## Effect of the NS1 G184R mutation on protein levels in influenza A PR8-infected human A549 cells (1 to 149 of 298)

Glycine 184 in the effector domain of influenza A NS1 is required for binding the host polyadenylation factor CPSF4. The G184R substitution abolishes this binding, and with it NS1-driven alternative polyadenylation and host shutoff. A549 cells were infected for 24 hours with recombinant PR8 viruses whose NS1 carries the high-affinity CPSF4-binding residues F103/M106, with G184R compared against glycine 184.

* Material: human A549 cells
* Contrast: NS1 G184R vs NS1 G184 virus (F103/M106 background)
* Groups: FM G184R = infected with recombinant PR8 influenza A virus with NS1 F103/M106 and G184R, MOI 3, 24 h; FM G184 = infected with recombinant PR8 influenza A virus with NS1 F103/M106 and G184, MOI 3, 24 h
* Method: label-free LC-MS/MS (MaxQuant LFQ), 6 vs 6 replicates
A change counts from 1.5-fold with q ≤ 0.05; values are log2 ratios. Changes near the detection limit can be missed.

Of 4451 proteins compared, 250 were higher and 48 lower in “FM G184R” than in “FM G184”.

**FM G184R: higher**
Gene,Name,Log2 fold change,Same direction in,q
IFIT3,Interferon-induced protein with tetratricopeptide repeats 3,+6.2,6/6,3e-13
IFIT2,Interferon-induced protein with tetratricopeptide repeats 2,+5.8,6/6,2e-13
IFIT1,Antiviral innate immune response effector IFIT1,+4.8,6/6,1e-12
OASL,2'-5'-oligoadenylate synthase-like protein,+4.4,6/6,4e-07
CKS2,Cyclin-dependent kinases regulatory subunit 2,+3.7,6/6,1e-06
ZNFX1,NFX1-type zinc finger-containing protein 1,+3.2,6/6,6e-06
ZNF574,Zinc finger protein 574,+3.0,6/6,6e-08
PFKFB3,"6-phosphofructo-2-kinase/fructose-2,6-bisphosphatase 3",+3.0,6/6,9e-09
HERC5,E3 ISG15--protein ligase HERC5,+3.0,6/6,5e-07
PTGS2,Prostaglandin G/H synthase 2,+2.6,6/6,9e-08
RIGI,Antiviral innate immune response receptor RIG-I,+2.6,6/6,0.0001
POLDIP3,Polymerase delta-interacting protein 3,+2.4,6/6,8e-09
NRCAM,Neuronal cell adhesion molecule,+2.2,6/6,0.001
DNAJB6,DnaJ homolog subfamily B member 6,+2.1,6/6,5e-06
ISG20,Interferon-stimulated gene 20 kDa protein,+2.0,6/6,2e-07
HSPB8,Heat shock protein beta-8,+1.9,6/6,4e-05
TRIM26,Tripartite motif-containing protein 26,+1.9,6/6,2e-05
DNAJB1,DnaJ homolog subfamily B member 1,+1.9,6/6,2e-13
BAG3,BAG family molecular chaperone regulator 3,+1.9,6/6,4e-11
MORF4L2,Mortality factor 4-like protein 2,+1.9,6/6,2e-06
TERF2IP,Telomeric repeat-binding factor 2-interacting protein 1,+1.8,6/6,5e-07
TRIM21,E3 ubiquitin-protein ligase TRIM21,+1.8,6/6,0.0002
CHTOP,Chromatin target of PRMT1 protein,+1.8,6/6,9e-06
DNAJB4,DnaJ homolog subfamily B member 4,+1.7,6/6,6e-07
HSPA1A/HSPA1B,Heat shock 70 kDa protein 1A,+1.7,6/6,1e-13
UBE2C,Ubiquitin-conjugating enzyme E2 C,+1.7,6/6,7e-08
APOL2,Apolipoprotein L2,+1.7,6/6,3e-08
HMOX1,Heme oxygenase 1,+1.7,6/6,1e-10
SPTY2D1,Protein SPT2 homolog,+1.6,6/6,1e-05
DDX56,Probable ATP-dependent RNA helicase DDX56,+1.6,6/6,0.0004
HEXIM1,Protein HEXIM1,+1.5,6/6,3e-07
CCDC59,Thyroid transcription factor 1-associated protein 26,+1.5,6/6,6e-05
STX3,Syntaxin-3,+1.4,6/6,0.0002
CCDC137,Coiled-coil domain-containing protein 137,+1.4,6/6,2e-05
SDC4,Syndecan-4,+1.4,6/6,4e-07
SDE2,Splicing regulator SDE2,+1.4,6/6,0.0003
NRBP1,Nuclear receptor-binding protein,+1.4,6/6,2e-07
RBM42,RNA-binding protein 42,+1.3,6/6,0.0001
HSPB1,Heat shock protein beta-1,+1.3,6/6,8e-10
DHX8,ATP-dependent RNA helicase DHX8,+1.3,6/6,2e-05
ZNF622,Cytoplasmic 60S subunit biogenesis factor ZNF622,+1.3,6/6,6e-07
HSPH1,Heat shock protein 105 kDa,+1.3,6/6,4e-11
SERPINE1,Plasminogen activator inhibitor 1,+1.3,6/6,3e-06
UBE2L6,Ubiquitin/ISG15-conjugating enzyme E2 L6,+1.2,6/6,0.0006
CCN1,CCN family member 1,+1.2,6/6,0.0006
MAFG,Transcription factor MafG,+1.2,5/5,0.002
PI4K2A,Phosphatidylinositol 4-kinase type 2-alpha,+1.2,6/6,0.0001
PARP9,Protein mono-ADP-ribosyltransferase PARP9,+1.2,5/5,0.003
EIF1AD,Probable RNA-binding protein EIF1AD,+1.2,6/6,4e-05
SERPINH1,Serpin H1,+1.2,6/6,6e-07
PITHD1,PITH domain-containing protein 1,+1.2,4/5,0.03
MAP1LC3B2/MAP1LC3B,Microtubule-associated protein 1 light chain 3 beta 2,+1.2,6/6,2e-06
PLAU,Urokinase-type plasminogen activator,+1.2,6/6,0.0001
ZC3H11A,Zinc finger CCCH domain-containing protein 11A,+1.2,6/6,0.0009
MLPH,Melanophilin,+1.2,6/6,0.01
AURKA,Aurora kinase A,+1.1,6/6,0.005
TRIM28,Transcription intermediary factor 1-beta,+1.1,6/6,8e-10
PRKD2,Serine/threonine-protein kinase D2,+1.1,6/6,1e-06
IMP3,U3 small nucleolar ribonucleoprotein protein IMP3,+1.1,6/6,3e-05
UBE2S,Ubiquitin-conjugating enzyme E2 S,+1.1,6/6,3e-05
HCCS,Holocytochrome c-type synthase,+1.1,6/6,0.01
KDM2A,Lysine-specific demethylase 2A,+1.1,6/6,4e-06
UTP25,U3 small nucleolar RNA-associated protein 25 homolog,+1.1,6/6,6e-06
CDK4,Cyclin-dependent kinase 4,+1.1,6/6,0.003
SMG8,Nonsense-mediated mRNA decay factor SMG8,+1.1,6/6,3e-06
HSPA6,Heat shock 70 kDa protein 6,+1.1,6/6,4e-07

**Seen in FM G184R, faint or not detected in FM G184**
Gene,Name,Replicates detected
CLEC16A,Protein CLEC16A,5/6
SAMD9,Sterile alpha motif domain-containing protein 9,6/6
TAF7,Transcription initiation factor TFIID subunit 7,6/6
OAS1,2'-5'-oligoadenylate synthase 1,6/6
TSPYL1,Testis-specific Y-encoded-like protein 1,6/6
CDKN1A,Cyclin-dependent kinase inhibitor 1,6/6
DNAJC12,DnaJ homolog subfamily C member 12,5/6
RSAD2,S-adenosylmethionine-dependent nucleotide dehydratase RSAD2,6/6
AMOTL2,Angiomotin-like protein 2,6/6
CDCA5,Sororin,6/6
POLR2L,"DNA-directed RNA polymerases I, II, and III subunit RPABC5",5/6
IRF9,Interferon regulatory factor 9,6/6
SYF2,Pre-mRNA-splicing factor SYF2,5/6
CEBPB,CCAAT/enhancer-binding protein beta,6/6
GMNN,Geminin,5/6
PINX1,PIN2/TERF1-interacting telomerase inhibitor 1,6/6
FBXW11,F-box/WD repeat-containing protein 11,5/6
CLK1,Dual specificity protein kinase CLK1,6/6
GTF2B,Transcription initiation factor IIB,6/6
PLIN2,Perilipin-2,6/6
TRIM32,E3 ubiquitin-protein ligase TRIM32,6/6
HOXA5,Homeobox protein Hox-A5,6/6
MPC2,Mitochondrial pyruvate carrier 2,6/6
RND1,Rho-related GTP-binding protein Rho6,5/6
RYBP,RING1 and YY1-binding protein,5/6
TPRG1L,Tumor protein p63-regulated gene 1-like protein,5/6
TPBG,Trophoblast glycoprotein,5/6
IRS2,Insulin receptor substrate 2,5/6
ISG20L2,Interferon-stimulated 20 kDa exonuclease-like 2,5/6
CPEB2/CPEB3,Cytoplasmic polyadenylation element-binding protein 2,5/6
CNOT4,CCR4-NOT transcription complex subunit 4,5/6
THAP11,THAP domain-containing protein 11,5/6
CIR1,Corepressor interacting with RBPJ 1,6/6
HEXIM2,Protein HEXIM2,5/6
ZNF217/ZNF516,Zinc finger protein 217,5/6

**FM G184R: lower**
Gene,Protein name,Organism,Log2 fold change,Same direction in,q
CENPF,Centromere protein F,Homo sapiens,-1.9,5/5,0.004
DHFR,Dihydrofolate reductase,Homo sapiens,-1.1,6/6,2e-06
PCLAF,PCNA-associated factor,Homo sapiens,-1.1,6/6,1e-05
EPHB2,Ephrin type-B receptor 2,Homo sapiens,-1.0,6/6,0.0004
ANTXR1,Anthrax toxin receptor 1,Homo sapiens,-1.0,2/2,0.02
ABCG2,Broad substrate specificity ATP-binding cassette transporter ABCG2,Homo sapiens,-1.0,6/6,0.0006
ECD,Protein ecdysoneless homolog,Homo sapiens,-1.0,5/5,0.0003
STAU2,Double-stranded RNA-binding protein Staufen homolog 2,Homo sapiens,-1.0,6/6,0.001
SCARB1,Scavenger receptor class B member 1,Homo sapiens,-0.9,5/5,7e-05
RRM2,Ribonucleoside-diphosphate reductase subunit M2,Homo sapiens,-0.9,6/6,6e-05
TYMS,Thymidylate synthase,Homo sapiens,-0.9,6/6,0.001
PARD3,Partitioning defective 3 homolog,Homo sapiens,-0.9,6/6,7e-05
UBASH3B,Ubiquitin-associated and SH3 domain-containing protein B,Homo sapiens,-0.8,6/6,7e-05
SLC7A11,Cystine/glutamate transporter,Homo sapiens,-0.8,6/6,2e-05
SKIC2,Superkiller complex protein 2,Homo sapiens,-0.8,6/6,0.0002
DNMT1,DNA (cytosine-5)-methyltransferase 1,Homo sapiens,-0.8,6/6,2e-05
CHMP4A,Charged multivesicular body protein 4a,Homo sapiens,-0.8,5/5,0.003
DHODH,"Dihydroorotate dehydrogenase (quinone), mitochondrial",Homo sapiens,-0.8,6/6,0.002
PTPRJ,Receptor-type tyrosine-protein phosphatase eta,Homo sapiens,-0.8,5/6,0.03
ALDH3B1,Aldehyde dehydrogenase family 3 member B1,Homo sapiens,-0.8,6/6,0.002
FTH1,Ferritin heavy chain,Homo sapiens,-0.8,6/6,1e-07
TK1,"Thymidine kinase, cytosolic",Homo sapiens,-0.8,6/6,0.009
TRIOBP,TRIO and F-actin-binding protein,Homo sapiens,-0.7,5/6,0.05
USP32,Ubiquitin carboxyl-terminal hydrolase 32,Homo sapiens,-0.7,2/2,0.04
LIMCH1,LIM and calponin homology domains-containing protein 1,Homo sapiens,-0.7,5/5,0.002
EGFR,Epidermal growth factor receptor,Homo sapiens,-0.7,6/6,2e-06
TNS3,Tensin-3,Homo sapiens,-0.7,6/6,4e-07
FKBP9,Peptidyl-prolyl cis-trans isomerase FKBP9,Homo sapiens,-0.7,6/6,4e-05
CD9,CD9 antigen,Homo sapiens,-0.7,6/6,0.03
CST3,Cystatin-C,Homo sapiens,-0.7,2/2,0.03
RUSF1,RUS family member 1,Homo sapiens,-0.7,5/5,0.004
DAP,Death-associated protein 1,Homo sapiens,-0.6,6/6,0.03
KIF11,Kinesin-like protein KIF11,Homo sapiens,-0.6,6/6,0.003
MRTFB,Myocardin-related transcription factor B,Homo sapiens,-0.6,6/6,0.04
RIDA,2-iminobutanoate/2-iminopropanoate deaminase,Homo sapiens,-0.6,5/5,0.005
TTC27,Tetratricopeptide repeat protein 27,Homo sapiens,-0.6,6/6,0.01
LSM7,U6 snRNA-associated Sm-like protein LSm7,Homo sapiens,-0.6,2/2,0.05
SRSF5,Serine/arginine-rich splicing factor 5,Homo sapiens,-0.6,6/6,0.002
ZMIZ1,Zinc finger MIZ domain-containing protein 1,Homo sapiens,-0.6,4/4,0.04
NS,Non-structural protein 1,Influenza A virus,-0.6,6/6,1e-05
DHPS,Deoxyhypusine synthase,Homo sapiens,-0.6,4/4,0.05
ITGB4,Integrin beta-4,Homo sapiens,-0.6,5/6,0.03
FCHO2,F-BAR domain only protein 2,Homo sapiens,-0.6,5/5,0.002
LIG1,DNA ligase 1,Homo sapiens,-0.6,6/6,0.0006
SEC11A,Signal peptidase complex catalytic subunit SEC11A,Homo sapiens,-0.6,6/6,0.01
MRPS18B,Small ribosomal subunit protein mS40,Homo sapiens,-0.6,6/6,0.002
TIA1,Cytotoxic granule associated RNA binding protein TIA1,Homo sapiens,-0.6,4/4,0.03

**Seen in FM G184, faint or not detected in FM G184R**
Gene,Name,Replicates detected
NTS,Neurotensin/neuromedin N,6/6

Loss of CPSF4 binding lets the cells mount an interferon response, so IFIT1, IFIT2, IFIT3, OASL, HERC5, RIG-I, ISG20, OAS1, RSAD2 and IRF9 are higher or only detected with the G184R virus. Heat-shock proteins (HSPA1A, DNAJB1, DNAJB4, BAG3, HSPB8) also rise. Several proteins of DNA synthesis and cell proliferation are modestly lower, including RRM2, TYMS, TK1, DHFR and PCLAF.